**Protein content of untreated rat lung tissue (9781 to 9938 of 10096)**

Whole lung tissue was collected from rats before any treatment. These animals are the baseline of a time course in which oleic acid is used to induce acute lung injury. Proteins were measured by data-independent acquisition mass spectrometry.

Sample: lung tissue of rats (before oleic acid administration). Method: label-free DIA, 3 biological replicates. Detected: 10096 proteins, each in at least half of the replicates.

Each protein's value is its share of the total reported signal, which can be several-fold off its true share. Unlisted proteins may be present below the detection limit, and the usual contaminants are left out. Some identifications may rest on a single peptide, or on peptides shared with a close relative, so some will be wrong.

| Rank | Gene | Accession | Protein name | Abundance (ppm) | Found in |
| --- | --- | --- | --- | --- | --- |
| 9781 | Rbm18 | A0A8I6A1C3 | Probable RNA-binding protein 18 | 0.7 | 3/3 |
| 9782 | Fam222b | D3ZPE2 | Family with sequence similarity 222, member B | 0.69 | 3/3 |
| 9783 | Sit1 | Q5M869 | Signaling threshold-regulating transmembrane adapter 1 | 0.69 | 3/3 |
| 9784 | Mtmr4 | D3ZW40 | protein-tyrosine-phosphatase | 0.69 | 3/3 |
| 9785 | Atp4a | P09626 | Potassium-transporting ATPase alpha chain 1 | 0.69 | 3/3 |
| 9786 | Mcpt1l3 | F1LPL5 | Mast cell protease 1-like 3 | 0.69 | 2/3 |
| 9787 | Pigm | Q9EQY6 | GPI alpha-1,4-mannosyltransferase I, catalytic subunit | 0.69 | 3/3 |
| 9788 | Ly9 | A0A8I6GJS8 | Lymphocyte antigen 9 | 0.69 | 3/3 |
| 9789 | Tmem104 | D3ZU40 | Transmembrane protein 104 | 0.69 | 3/3 |
| 9790 | Vwa2 | D4A0J4 | von Willebrand factor A domain containing 2 | 0.69 | 3/3 |
| 9791 | Pcgf1 | Q6DLV9 | Polycomb group RING finger protein 1 | 0.69 | 3/3 |
| 9792 | Klf6 | O35819 | Krueppel-like factor 6 | 0.68 | 3/3 |
| 9793 | Kifc1 | Q5XI63 | Kinesin-like protein KIFC1 | 0.68 | 3/3 |
| 9794 | Cdnf | P0C5I0 | Cerebral dopamine neurotrophic factor | 0.68 | 2/3 |
| 9795 | Shroom1 | A0A8I5ZRQ2 | Shroom family member 1 | 0.68 | 3/3 |
| 9796 | Dnajc30 | A6J0F1 | DnaJ (Hsp40) homolog, subfamily C, member 30 | 0.68 | 2/3 |
| 9797 | Tonsl | D4A615 | Tonsoku-like protein | 0.68 | 3/3 |
| 9798 | Sptbn4 | A0A0G2K677 | Spectrin beta chain | 0.68 | 2/3 |
| 9799 | Sema3a | Q63548 | Semaphorin-3A | 0.68 | 3/3 |
| 9800 | ENSRNOG00000068788 | A0A8I6A7K2 | Pyruvate kinase | 0.68 | 2/3 |
| 9801 | Intu | D4ACE5 | Protein inturned | 0.68 | 3/3 |
| 9802 | Tsnaxip1 | A0A8I6A9Q1 | Translin-associated factor X interacting protein 1 | 0.67 | 3/3 |
| 9803 | Tnfrsf21 | D3ZF92 | Tumor necrosis factor receptor superfamily member 21 | 0.67 | 3/3 |
| 9804 | Gfap | P47819 | Glial fibrillary acidic protein | 0.67 | 2/3 |
| 9805 | Tpbgl | F1LVQ8 | Trophoblast glycoprotein-like | 0.67 | 3/3 |
| 9806 | Kcne2 | P63161 | Potassium voltage-gated channel subfamily E member 2 | 0.66 | 3/3 |
| 9807 | Slc46a3 | Q5BK75 | Lysosomal proton-coupled steroid conjugate and bile acid symporter SLC46A3 | 0.66 | 3/3 |
| 9808 | Cited2 | Q99MA1 | Cbp/p300-interacting transactivator 2 | 0.66 | 3/3 |
| 9809 | Ankrd66 | A0A8I6B646 | Ankyrin repeat domain 66 | 0.66 | 2/3 |
| 9810 | LOC100365438 | A0A8I5ZJM6 | MCG141619-like | 0.66 | 2/3 |
| 9811 | Kctd21 | D4ADH5 | Potassium channel tetramerization domain containing 21 | 0.66 | 3/3 |
| 9812 | Mllt1 | M0R462 | MLLT1, super elongation complex subunit | 0.66 | 3/3 |
| 9813 | Gins1 | A6KHH3 | DNA replication complex GINS protein PSF1 | 0.65 | 3/3 |
| 9814 | Wnt5b | B1WBR9 | Protein Wnt | 0.65 | 3/3 |
| 9815 | Zfp715 | A0A8I5ZZL4 | Zinc finger protein 715 | 0.65 | 3/3 |
| 9816 | Cd209al1 | A0A0G2K361 | Hypothetical LOC100363914 | 0.65 | 2/3 |
| 9817 | Gpr39 | A0A8J8Y1V6 | G protein-coupled receptor 39 | 0.65 | 3/3 |
| 9818 | Ash1l | A0A8I6A1E5 | ASH1 like histone lysine methyltransferase | 0.65 | 3/3 |
| 9819 | Gbp1 | A0A8I6GE08 | Guanylate binding protein 1 | 0.65 | 2/3 |
| 9820 | Cfap97 | Q66H34 | Cilia- and flagella-associated protein 97 | 0.65 | 3/3 |
| 9821 | Ngb | Q99JA8 | Neuroglobin | 0.64 | 3/3 |
| 9822 | Rsf1 | D3ZGQ8 | Remodeling and spacing factor 1 | 0.64 | 3/3 |
| 9823 | Zcchc7 | B1WC15 | Zinc finger CCHC domain-containing protein 7 | 0.64 | 3/3 |
| 9824 | Fancd2 | Q6IV68 | Fanconi anemia group D2 protein homolog | 0.64 | 2/3 |
| 9825 | Ina | P23565 | Alpha-internexin | 0.64 | 2/3 |
| 9826 | Slc39a14 | A0A8I6ABU1 | Metal cation symporter ZIP14 | 0.64 | 3/3 |
| 9827 | Dll4 | D3ZHH1 | Delta-like protein 4 | 0.63 | 3/3 |
| 9828 | Msmo1 | O35532 | Methylsterol monooxygenase 1 | 0.63 | 3/3 |
| 9829 | Net1 | Q498M6 | Neuroepithelial cell transforming 1 | 0.63 | 3/3 |
| 9830 | Slc16a7 | Q63344 | Monocarboxylate transporter 2 | 0.63 | 3/3 |
| 9831 | Togaram1 | D4ABJ6 | TOG array regulator of axonemal microtubules 1 | 0.63 | 2/3 |
| 9832 | Smoc2 | F7FPL2 | SPARC related modular calcium binding 2 | 0.63 | 2/3 |
| 9833 | Nktr | A0A8I6GB94 | peptidylprolyl isomerase | 0.63 | 3/3 |
| 9834 | Rflna | A0A8I6AKN9 | Refilin A | 0.63 | 3/3 |
| 9835 | Klra2 | F7EU37 | Killer cell lectin-like receptor, subfamily A, member 2 | 0.63 | 3/3 |
| 9836 | Fam24al1 | A0A8I5ZYB1 | Uncharacterized LOC103691165 | 0.62 | 3/3 |
| 9837 | Nsa2 | Q9QYU7 | Ribosome biogenesis protein NSA2 homolog | 0.62 | 2/3 |
| 9838 | Chaf1a | M0R3S3 | Chromatin assembly factor 1 subunit A | 0.62 | 3/3 |
| 9839 | Rragd | B2RZ38 | Ras-related GTP-binding protein | 0.62 | 2/3 |
| 9840 | Cemip | D3ZWI0 | Cell migration inducing hyaluronidase 1 | 0.62 | 3/3 |
| 9841 | Gng3 | G3V8K2 | Guanine nucleotide-binding protein subunit gamma | 0.62 | 2/3 |
| 9842 | Fbxo33 | A0A8I6ADZ5 | F-box protein 33 | 0.62 | 3/3 |
| 9843 | Plekha4 | P60669 | Pleckstrin homology domain-containing family A member 4 | 0.62 | 3/3 |
| 9844 | Klhl31 | D3ZLT6 | Kelch-like family member 31 | 0.62 | 2/3 |
| 9845 | Cep85 | A0A0G2JUV7 | Centrosomal protein 85 | 0.61 | 3/3 |
| 9846 | Evc | G3V706 | EvC ciliary complex subunit 1 | 0.61 | 2/3 |
| 9847 | Micu3 | A0A8I6A2H6 | Calcium uptake protein 3, mitochondrial | 0.61 | 3/3 |
| 9848 | Dzip3 | D4A1V8 | RING-type E3 ubiquitin transferase | 0.61 | 2/3 |
| 9849 | Srebf1 | P56720 | Sterol regulatory element-binding protein 1 | 0.61 | 3/3 |
| 9850 | Tmem98 | Q6AYS5 | Transmembrane protein 98 | 0.61 | 3/3 |
| 9851 | Neb | A0A8I5ZRN3 | Nebulin | 0.6 | 2/3 |
| 9852 | Upf3a | F7F115 | UPF3A, regulator of nonsense mediated mRNA decay | 0.6 | 2/3 |
| 9853 | Rhobtb1 | D3ZD37 | Rho-related BTB domain containing 1 | 0.6 | 3/3 |
| 9854 | RT1-M2 | Q6W9J5 | MHC class Ib antigen | 0.59 | 2/3 |
| 9855 | Slx4 | F1LU18 | Structure-specific endonuclease subunit SLX4 | 0.59 | 3/3 |
| 9856 | Gpatch2 | A0A8I6GC35 | G patch domain containing 2 | 0.59 | 3/3 |
| 9857 | Adam19 | D3ZPM7 | ADAM metallopeptidase domain 19 | 0.59 | 3/3 |
| 9858 | Ints6l | A0A0G2K0J8 | Integrator complex subunit 6 like | 0.59 | 3/3 |
| 9859 | Ermap | D3Z9R6 | Erythroblast membrane associated protein (Scianna blood group) | 0.59 | 3/3 |
| 9860 | Ighl3 | A0A8I6ARZ2 | Uncharacterized LOC691778 | 0.59 | 2/3 |
| 9861 | ENSRNOG00000070415 | A0A8I6AGQ4 | Ig-like domain-containing protein | 0.59 | 2/3 |
| 9862 | Gprc5c | Q3KRC4 | G-protein coupled receptor family C group 5 member C | 0.59 | 3/3 |
| 9863 | Slc25a32 | B2GV53 | Solute carrier family 25 member 32 | 0.58 | 3/3 |
| 9864 | Chaf1b | Q4V8B4 | Chromatin assembly factor 1 subunit B | 0.58 | 3/3 |
| 9865 | Apol2 | M0RBH1 | Apolipoprotein L, 2 | 0.58 | 3/3 |
| 9866 | Cd3e | D4A5M2 | T-cell surface glycoprotein CD3 epsilon chain | 0.58 | 2/3 |
| 9867 | Zfp280c | A0A8I6A8B8 | Zinc finger protein 280C | 0.58 | 3/3 |
| 9868 | Tuft1 | A0A8I5ZX33 | Tuftelin 1 | 0.58 | 3/3 |
| 9869 | Hmgn2 | P18437 | Non-histone chromosomal protein HMG-17 | 0.58 | 2/3 |
| 9870 | Dcaf10 | D4A8G6 | DDB1- and CUL4-associated factor 10 | 0.57 | 3/3 |
| 9871 | Phldb3 | A0A0G2KB72 | Pleckstrin homology-like domain, family B, member 3 | 0.57 | 3/3 |
| 9872 | Cybrd1 | Q5RKJ2 | Plasma membrane ascorbate-dependent reductase CYBRD1 | 0.57 | 3/3 |
| 9873 | Zbtb47 | D3ZQI7 | Zinc finger and BTB domain containing 47 | 0.57 | 3/3 |
| 9874 | Kctd1 | Q8R4G8 | BTB/POZ domain-containing protein KCTD1 | 0.57 | 2/3 |
| 9875 | Large2 | Q6P7A1 | Xylosyl- and glucuronyltransferase LARGE2 | 0.57 | 3/3 |
| 9876 | Abcg3 | A0A8I6A0D0 | ATP-binding cassette, subfamily G (WHITE), member 3 | 0.57 | 3/3 |
| 9877 | Cdc42se1 | Q5BJM7 | CDC42 small effector protein 1 | 0.57 | 3/3 |
| 9878 | Iglc1 | A0A0G2K8K8 | Immunoglobulin lambda constant 1 | 0.57 | 3/3 |
| 9879 | Slc7a4 | B5DFJ0 | Solute carrier family 7, member 4 | 0.56 | 3/3 |
| 9880 | Amd1 | P17708 | S-adenosylmethionine decarboxylase proenzyme | 0.56 | 3/3 |
| 9881 | Susd6 | A0A096MK85 | Sushi domain containing 6 | 0.56 | 3/3 |
| 9882 | Pycr1 | A0A8I6AII4 | Pyrroline-5-carboxylate reductase | 0.56 | 3/3 |
| 9883 | Iqcg | Q5PQQ6 | Dynein regulatory complex protein 9 | 0.56 | 2/3 |
| 9884 | Tnfrsf1b | Q80WY6 | Tumor necrosis factor receptor superfamily member 1B | 0.56 | 3/3 |
| 9885 | Mterf3 | Q6P6Q6 | Transcription termination factor 3, mitochondrial | 0.56 | 2/3 |
| 9886 | Cers4 | D3ZU86 | Ceramide synthase 4 | 0.56 | 2/3 |
| 9887 | Phf14 | A0A0G2K7P2 | PHD finger protein 14 | 0.55 | 3/3 |
| 9888 | Mfsd2b | D4A482 | MFSD2 lysolipid transporter B, sphingolipid | 0.55 | 2/3 |
| 9889 | Ngrn | Q3T1H2 | Neugrin | 0.55 | 3/3 |
| 9890 | Tex9 | A0A0G2K5Y3 | Testis expressed 9 | 0.55 | 3/3 |
| 9891 | Itgae | M0R6T8 | Integrin subunit alpha E | 0.55 | 2/3 |
| 9892 | Igh-6-ps1 | F1LWD1 | Immunoglobulin heavy chain 6, pseudogene 1 | 0.55 | 3/3 |
| 9893 | Ppil6 | D4A1I9 | Peptidylprolyl isomerase like 6 | 0.55 | 3/3 |
| 9894 | Jade3 | F1M6J5 | Jade family PHD finger 3 | 0.55 | 2/3 |
| 9895 | Bod1 | Q6AYJ2 | Biorientation of chromosomes in cell division protein 1 | 0.55 | 3/3 |
| 9896 | Ntn4 | F1M4Q9 | Netrin 4 | 0.55 | 2/3 |
| 9897 | Cfap210 | F1MAP6 | Cilia and flagella associated protein 210 | 0.54 | 2/3 |
| 9898 | Slc16a3 | O35910 | Monocarboxylate transporter 4 | 0.54 | 2/3 |
| 9899 | Fars2 | Q6AYQ3 | Phenylalanine--tRNA ligase, mitochondrial | 0.54 | 2/3 |
| 9900 | ENSRNOG00000070729 | A0A8I6A6W7 | Ig-like domain-containing protein | 0.54 | 3/3 |
| 9901 | Klhdc2 | Q3KRE6 | Kelch domain-containing protein 2 | 0.54 | 3/3 |
| 9902 | Ldhc | P19629 | L-lactate dehydrogenase C chain | 0.54 | 2/3 |
| 9903 | Alpk1 | D3ZTA7 | Alpha-kinase 1 | 0.53 | 3/3 |
| 9904 | Glb1l2 | A0A8I6AJ82 | Beta-galactosidase | 0.53 | 2/3 |
| 9905 | Cilp | D3ZGB8 | Cartilage intermediate layer protein | 0.53 | 3/3 |
| 9906 | Atpsckmt | D3ZLY0 | ATP synthase subunit C lysine N-methyltransferase | 0.53 | 3/3 |
| 9907 | Tle1 | D3ZCM7 | TLE family member 1, transcriptional corepressor | 0.53 | 2/3 |
| 9908 | Zbtb17 | F7FQA4 | Zinc finger and BTB domain containing 17 | 0.52 | 2/3 |
| 9909 | Dnaaf4 | Q5VJS5 | Dynein axonemal assembly factor 4 | 0.52 | 3/3 |
| 9910 | Acat2l1 | A0A0G2JUB4 | acetyl-CoA C-acetyltransferase | 0.52 | 3/3 |
| 9911 | Skil | D3ZWL1 | SKI-like proto-oncogene | 0.52 | 3/3 |
| 9912 | Zfp266 | F1MAL0 | Zinc finger protein 266 | 0.51 | 3/3 |
| 9913 | Klhl12 | Q8R2H4 | Kelch-like protein 12 | 0.51 | 3/3 |
| 9914 | Igf2bp3 | A0A0G2K0Y2 | Insulin-like growth factor 2 mRNA binding protein 3 | 0.51 | 3/3 |
| 9915 | Slc5a3 | A0A8I6GM79 | Solute carrier family 5 member 3 | 0.51 | 3/3 |
| 9916 | Marchf7 | Q5XI50 | E3 ubiquitin-protein ligase MARCHF7 | 0.51 | 3/3 |
| 9917 | B4galt6 | O88419 | Beta-1,4-galactosyltransferase 6 | 0.51 | 2/3 |
| 9918 | Cyp7b1 | Q63688 | 25-hydroxycholesterol 7-alpha-hydroxylase | 0.51 | 3/3 |
| 9919 | Qpct | D4AC85 | Glutaminyl-peptide cyclotransferase | 0.51 | 2/3 |
| 9920 | Ubox5 | F7F9W0 | U-box domain containing 5 | 0.51 | 3/3 |
| 9921 | Calcb | P10093 | Calcitonin gene-related peptide 2 | 0.51 | 2/3 |
| 9922 | Tmem45a | D4AAI6 | Transmembrane protein 45A | 0.5 | 3/3 |
| 9923 | Senp8 | Q5FVJ8 | Sentrin-specific protease 8 | 0.5 | 2/3 |
| 9924 | Stmnd1 | D3ZHF4 | Stathmin domain containing 1 | 0.5 | 3/3 |
| 9925 | Asb2 | Q5U2S6 | Ankyrin repeat and SOCS box protein 2 | 0.5 | 3/3 |
| 9926 | Trpm2 | E9PTA2 | Transient receptor potential cation channel subfamily M member 2 | 0.5 | 3/3 |
| 9927 | Fbxo10 | A0A1B0GWU1 | F-box protein 10 | 0.5 | 3/3 |
| 9928 | Btbd6 | A0A8I5ZW64 | BTB domain containing 6 | 0.5 | 3/3 |
| 9929 | Exosc2 | D3ZBP3 | Exosome component 2 | 0.5 | 2/3 |
| 9930 | Zfp395 | D3ZPR2 | Zinc finger protein 395 | 0.5 | 3/3 |
| 9931 | Iffo2 | P0C6R4 | Intermediate filament family orphan 2 | 0.5 | 2/3 |
| 9932 | Tmprss2 | Q6P7D7 | Transmembrane serine protease 2 | 0.49 | 2/3 |
| 9933 | Gpn3 | Q6R518 | GPN-loop GTPase 3 | 0.49 | 3/3 |
| 9934 | Cript | Q792Q4 | Cysteine-rich PDZ-binding protein | 0.49 | 3/3 |
| 9935 | Kiz | A0A8I6GHI8 | Centrosomal protein kizuna | 0.49 | 3/3 |
| 9936 | Pamr1 | D4A0A3 | Inactive serine protease PAMR1 | 0.49 | 3/3 |
| 9937 | Zfp277 | A0A8I6AT00 | Zinc finger protein 277 | 0.49 | 3/3 |
| 9938 | Ckap2 | D3ZPD0 | Cytoskeleton associated protein 2 | 0.49 | 2/3 |